Homo sapiens RNF7 RING-box protein 2

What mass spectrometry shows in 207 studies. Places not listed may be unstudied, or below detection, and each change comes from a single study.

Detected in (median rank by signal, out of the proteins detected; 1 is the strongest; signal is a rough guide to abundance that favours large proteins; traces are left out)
• 2-cell embryo; rank 1200 of 6100 (1 study)
• germinal vesicle oocytes; rank 1300 of 6000 (1 study)
• blood; rank 1100 of 3400 (1 study)
• articular chondrocytes; rank 1900 of 7200 (1 study)
• NLF cells; rank 1400 of 3600 (1 study)
• skin fibroblasts; rank 2100 of 7300 (2 studies, 2000 to 2100)
• SK-N-BE(2)-C cells; rank 1700 of 4700 (1 study)
• thoracic aorta; rank 2200 of 6800 (1 study)
• BE(2)-C cells; rank 1600 of 3500 (1 study)
• PANC-1 and stellate cell co-culture; rank 1300 of 2200 (1 study)
• frontal cortex; rank 2100 of 5500 (2 studies, 2000 to 2300)
• NCI-H292 cells; rank 2300 of 6000 (1 study)
• induced neurons; rank 2900 of 8700 (2 studies, 1800 to 4000)
• iPSC-derived midbrain dopaminergic neurons; rank 2600 of 6800 (2 studies, 920 to 4300)
• blastocyst; rank 2500 of 5800 (1 study)
• soleus muscle; rank 2500 of 5800 (1 study)
• LX-2 cells; rank 2800 of 7300 (2 studies, 2600 to 3000)
• QBI-293 cells; rank 2700 of 7000 (1 study)
• iPSC-derived dopaminergic neurons; rank 3100 of 8800 (1 study)
• sperm; rank 2800 of 6800 (2 studies, 2600 to 3100)
• H460 cells; rank 2800 of 6500 (1 study)
• embryonic stem cells; rank 3000 of 7200 (1 study)
• iPSC-derived midbrain progenitor cells; rank 2900 of 6700 (1 study)
• SW620 cells; rank 3000 of 7200 (1 study)
• Jurkat cells; rank 2900 of 6500 (5 studies, 1600 to 4100)
• iPSC-derived neurons; rank 3000 of 6900 (5 studies, 1600 to 4200)
• jejunal enteroids; rank 3000 of 6700 (1 study)
• SK-N-BE(2) cells; rank 3000 of 6800 (2 studies, 2100 to 4000)
• white matter; rank 2200 of 3600 (1 study)
• breast; rank 3200 of 7300 (1 study)
• lentoid bodies; rank 3500 of 8700 (1 study)
• neuroepithelial stem cells; rank 2100 of 3200 (1 study)
• melanoma cells; rank 3300 of 7400 (1 study)
• lung adenocarcinoma cells; rank 3200 of 7100 (2 studies, 2800 to 3600)
• NBL-S cells; rank 2400 of 3900 (1 study)
• Panc-1 cells; rank 3100 of 6600 (5 studies, 1500 to 4300)
• premotor cortex; rank 2300 of 3700 (1 study)
• CA1 region of hippocampus; rank 2800 of 5300 (1 study)
• peripheral blood leukocytes; rank 2500 of 4100 (1 study)
• MDA-MB-231 cells; rank 3400 of 7800 (4 studies, 1700 to 4000)
• induced pluripotent stem cells; rank 3500 of 7900 (7 studies, 2400 to 5000)
• femoral artery; rank 2400 of 3600 (1 study)
• Caco-2 cells; rank 3100 of 6000 (2 studies, 3000 to 3100)
• renal proximal tubular epithelial cells (Homo sapiens with BK polyomavirus); rank 3200 of 6400 (1 study)
• A549 cells; rank 3400 of 7300 (7 studies, 2200 to 6300)
• prostate cancer organoids; rank 3400 of 7100 (1 study)
• MD55A3 cells; rank 3600 of 7700 (1 study)
• AGS cells; rank 3000 of 5300 (3 studies, 2400 to 4900)
• cardiac organoids; rank 3300 of 6600 (1 study)
• mobilized peripheral blood CD34+ cells; rank 3800 of 8300 (1 study)
• renal proximal tubular epithelial cells; rank 3300 of 6400 (1 study)
• leukemic stem/progenitor cells; rank 3700 of 7800 (1 study)
• OPM-2 cells; rank 3800 of 8100 (1 study)
• PC-3 cells; rank 4000 of 9000 (1 study)
• LP-1 cells; rank 3800 of 8100 (1 study)
• MIA PaCa-2 cells; rank 3500 of 6800 (3 studies, 2100 to 4400)
• perirhinal cortex; rank 3000 of 4900 (1 study)
• mesenchymal stem cells; rank 3700 of 7500 (1 study)
• iPSC-derived cardiomyocytes; rank 4000 of 8600 (2 studies, 1300 to 6700)
• Merkel cell carcinoma xenograft tumor (Homo sapiens with Mus musculus); rank 4500 of 11000 (1 study)
• colorectal tumor; rank 4400 of 10000 (1 study)
• induced hepatocytes; rank 3300 of 5900 (1 study)
• interventricular septum; rank 3200 of 5400 (1 study)
• SK-MEL-239 cells; rank 3000 of 4700 (1 study)
• Ramos cells; rank 2800 of 4200 (1 study)
• THP-1 cells; rank 3400 of 6000 (1 study)
• A431 cells; rank 2900 of 4400 (1 study)
• hippocampus; rank 3200 of 5300 (1 study)
• SW1463 cells; rank 4100 of 8600 (1 study)
• entorhinal cortex; rank 3100 of 4800 (1 study)
• Flp-In 293 cells; rank 3900 of 7700 (1 study)
• jejunal enterocytes; rank 3500 of 6200 (1 study)
• lung tumor; rank 3700 of 6800 (2 studies, 3600 to 3900)
• SCaBER cells; rank 3300 of 5400 (1 study)
• trophectoderm-like cells; rank 4200 of 8600 (1 study)
• HEK293 Flp-In cells; rank 4200 of 8400 (1 study)
• SH-SY5Y cells; rank 3700 of 6500 (5 studies, 1300 to 6300)
• NT2-D1 cells; rank 3200 of 4800 (1 study)
• LNCaP cells; rank 3800 of 6700 (3 studies, 3400 to 4000)
• MelJuSo cells; rank 3700 of 6700 (1 study)
• HEK293 cells; rank 4000 of 7700 (11 studies, middle half 3200 to 5100)
• medulloblastoma; rank 3900 of 7200 (1 study)
• cerebral organoids; rank 3600 of 6100 (1 study)
• MCF-7 cells; rank 4000 of 7300 (6 studies, 2900 to 5100)
• skin; rank 3400 of 5400 (1 study)
• HEK293T cells; rank 3900 of 6700 (12 studies, middle half 2800 to 5000)
• THP-1 macrophages; rank 3500 of 5600 (2 studies, 3300 to 3800)
• K562 cells; rank 4000 of 7000 (5 studies, 1300 to 4800)
• OVCAR-8 cells; rank 3700 of 6000 (1 study)
• NCI-H660 cells; rank 4700 of 9500 (1 study)
• monocyte-derived macrophages; rank 3700 of 5800 (1 study)
• HUVEC-CS cells; rank 3700 of 5900 (1 study)
• HAP1 cells; rank 4200 of 7600 (3 studies, 3700 to 4800)
• iPSC-derived macrophages; rank 4700 of 9100 (1 study)
• HCT116 cells; rank 4600 of 8500 (4 studies, 3100 to 6800)
• RCC4 cells; rank 4000 of 6300 (1 study)
• brain microvascular endothelial cells; rank 4000 of 6300 (2 studies, 3400 to 4600)
• brain organoids (Homo sapiens with Oropouche virus); rank 3600 of 5200 (1 study)
• liver; rank 4200 of 7000 (2 studies, 3900 to 4500)
• ovarian tumor; rank 4300 of 7300 (3 studies, 2700 to 4500)
• pluripotent stem cells; rank 3800 of 5600 (1 study)
• HEL cells; rank 3800 of 5500 (1 study)
• MM.1S cells; rank 4200 of 6900 (2 studies, 3900 to 4500)
• BJ-5ta cells; rank 4100 of 6400 (1 study)
• memory T cells; rank 3800 of 5500 (1 study)
• AML cells; rank 4000 of 6000 (1 study)
• MEG-01 cells; rank 4400 of 7400 (1 study)
• dermal fibroblasts; rank 4200 of 6400 (3 studies, 2800 to 4600)
• lymphoma cell lines; rank 4900 of 9100 (1 study)
• A2780 cells; rank 4500 of 7600 (2 studies, 4000 to 5000)
• blood outgrowth endothelial cells; rank 4700 of 8300 (1 study)
• microglia; rank 4400 of 7200 (1 study)
• HT-1080 cells; rank 4700 of 8200 (3 studies, 3000 to 5500)
• PSN1 cells; rank 4900 of 8900 (1 study)
• HepG2 cells; rank 4800 of 8200 (4 studies, 2800 to 5400)
• T47D cells; rank 4100 of 5900 (1 study)
• esophagus; rank 4200 of 6000 (1 study)
• HUVEC; rank 5000 of 8500 (1 study)
• endothelial colony forming cells; rank 5000 of 8300 (1 study)
• fibroblasts; rank 4800 of 7600 (1 study)
• head and neck squamous cell carcinoma tumor; rank 5400 of 9200 (1 study)
• lung endothelial cells; rank 5200 of 8500 (1 study)
• Huh7 cells; rank 4800 of 7200 (3 studies, 4100 to 7400)
• cardiac endothelial cells; rank 5200 of 8400 (1 study)
• GAMG cells; rank 5000 of 7400 (1 study)
• cholangiocytes; rank 5200 of 7500 (1 study)
• aortic endothelial cells; rank 5600 of 8600 (1 study)
• brain endothelial cells; rank 5700 of 8500 (1 study)
• SW480 cells; rank 5700 of 8500 (1 study)
• liver endothelial cells; rank 5700 of 8400 (1 study)
• 1321N1 cells; rank 6900 of 11000 (1 study)
• SK-MEL-28 cells; rank 7100 of 11000 (1 study)
• prostate cancer cells; rank 6700 of 9600 (1 study)
• LS180 cells; rank 7300 of 11000 (1 study)

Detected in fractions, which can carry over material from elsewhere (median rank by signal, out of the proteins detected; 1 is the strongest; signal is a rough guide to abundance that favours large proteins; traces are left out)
• MDA-MB-231 cells, membranes; rank 1200 of 4300 (1 study)

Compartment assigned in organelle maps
• cytosol; U2OS cells, HEK293 cells, A549 cells
• cytosol, including cytoskeleton; HCC827 cells, NCI-H322 cells

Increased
• 1 µM Compound X (18 h) vs DMSO vehicle [primary human intrahepatic cholangiocytes grown in culture]: 1.7-fold (n=3)
• FBL knockdown vs scrambled control, 96 h [cultured human cells]: 1.4-fold (n=3)
• 14 days of differentiation (PBS) vs undifferentiated [human neural stem cells differentiated in culture for 14 days vs human neural stem cells in culture]: 1.6-fold (n=3)
• 60 days of differentiation vs undifferentiated stem cells [human neocortex-derived neuroepithelial stem cell cultures]: 1.6-fold (n=3)
• 90 days of differentiation vs undifferentiated stem cells [human neocortex-derived neuroepithelial stem cell cultures]: 2-fold (n=3)
• rosiglitazone vs solvent control [adipocytes differentiated in culture from stromal vascular fraction cells of human subcutaneous adipose tissue]: 1.5-fold (n=7)
• cysteine-free medium vs complete medium (24 h) [human HEK293T cells]: 1.6-fold (n=4)
• induced hepatocytes vs iPSCs, both control [induced hepatocytes differentiated from human iPSCs in culture vs human induced pluripotent stem cells]: 1.9-fold (n=5)
• day 7 of neuronal induction vs undifferentiated iPSCs [human iPSC-derived cells carrying doxycycline-inducible NGN2, cultured feeder-free]: 1.6-fold (n=3)
• day 17 of differentiation vs day 0 [human induced pluripotent stem cells differentiated into keratinocytes in culture]: 1.9-fold (n=5)
• day 10 of neuronal differentiation vs undifferentiated iPSCs [human KOLF2.1J iPSCs differentiated into neurons in culture]: 1.8-fold (n=5)
• day 14 of neuronal differentiation vs undifferentiated iPSCs [human KOLF2.1J iPSCs differentiated into neurons in culture]: 1.9-fold (n=5)
• day 21 of neuronal differentiation vs undifferentiated iPSCs [human KOLF2.1J iPSCs differentiated into neurons in culture]: 1.9-fold (n=5)
• day 28 of neuronal differentiation vs undifferentiated iPSCs [human KOLF2.1J iPSCs differentiated into neurons in culture]: 2-fold (n=5)
• day 5 vs day 3 of doxycycline-induced NGN3 differentiation [human NGN3-inducible iPSC-derived neurons (NGN3m line) differentiated in culture]: quantified only in Day 5 (n=3)
• erdafitinib-resistant vs parental [human JMSU1 bladder cancer cells]: 2.2-fold (n=3)
• day 15 of differentiation vs day 0, wild type [human LUHMES cells differentiated towards neurons in culture]: 1.6-fold (n=3)
• STARD7 shRNA knockdown vs control shRNA [human MCF7 breast cancer cells]: 1.5-fold (n=3)
• 3T3-L1A-derived extracellular vesicles (2 µg/ml, 48 h) vs untreated [human MCF-7 breast cancer cells]: 1.5-fold (n=9)
• hydroxychloroquine vs water control [human MIA PaCa-2 pancreatic cancer cells]: quantified only in HCQ (n=3)
• MZ1-resistant vs parental [human SUM159 breast cancer cells]: 1.8-fold (n=4)

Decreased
• triple-negative breast tumor vs matched adjacent non-tumor tissue [surgically resected breast tissue from patients with triple-negative breast cancer]: 1.7-fold (n=9)
• day 7 of differentiation vs day 0 iPSCs [human Ff-I01 iPSCs differentiated into hepatocyte-like cells in 2D culture]: 1.4-fold (n=3)
• day 9 of differentiation vs day 0 iPSCs [human Ff-I01 iPSCs differentiated into hepatocyte-like cells in 2D culture]: 1.7-fold (n=3)
• day 11 of differentiation vs day 0 iPSCs [human Ff-I01 iPSCs differentiated into hepatocyte-like cells in 2D culture]: 8.2-fold (n=3)
• day 17 of differentiation vs day 0 iPSCs [human Ff-I01 iPSCs differentiated into hepatocyte-like cells in 2D culture]: 12-fold (n=2)
• day 21 of differentiation vs day 0 iPSCs [human Ff-I01 iPSCs differentiated into hepatocyte-like cells in 2D culture]: 9.5-fold (n=3)
• FT709 (10 µM, 24 h) vs DMSO [human MiaPaCa-2 pancreatic cancer cells]: 1.7-fold (n=6)
• WEHI-092 (10 µM, 24 h) vs DMSO [human MiaPaCa-2 pancreatic cancer cells]: 1.7-fold (n=5)

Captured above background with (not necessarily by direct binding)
• SH-SZT2 pull-down (starved) vs SH-GFP pull-down [anti-Strep pull-downs from human HEK293 Flp-In T-REx cells inducibly expressing SH-tagged bait]: 16-fold (n=6)
• YAP1 antibody IP in parental cells vs YAP1 antibody IP in YAP1 knockout cells [endogenous immunopurifications from human HEK293A cells]: 3.6-fold (n=3)
• FLAG-STREP-Elongin-C/MYC-Elongin-B pull-down vs FLAG-STREP empty vector pull-down [anti-FLAG/STREP affinity purifications from human HEK293T cells]: quantified only in Elongin-C bait (n=3)

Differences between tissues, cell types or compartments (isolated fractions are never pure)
• nucleus vs cytosol, resting cells [Homo sapiens CD4+ T cells]: 2-fold lower (n=3)
• membrane/organelle fraction vs cytosol, resting cells [Homo sapiens CD4+ T cells]: 1.9-fold lower (n=3)
• whole adipose tissue vs stromal vascular fraction [Homo sapiens]: 7.3-fold higher (n=7)